**Mus musculus Inca1, Protein INCA1**

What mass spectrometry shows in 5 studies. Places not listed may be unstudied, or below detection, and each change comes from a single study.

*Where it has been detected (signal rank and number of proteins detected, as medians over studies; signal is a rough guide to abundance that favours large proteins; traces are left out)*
cone photoreceptors  no. 160 of 1100 (1 study)
cortical GFP-negative cells  no. 390 of 3200 (1 study)
spermatogonia  no. 750 of 7300 (1 study)
pelvis  no. 940 of 6100 (1 study)
intestinal organoids  no. 1100 of 4600 (1 study)
forearm bone  no. 1400 of 6400 (1 study)
spermatocytes  no. 1500 of 7000 (1 study)
femur  no. 1500 of 6200 (1 study)
calvaria  no. 1300 of 4600 (1 study)
round spermatids  no. 1900 of 7000 (1 study)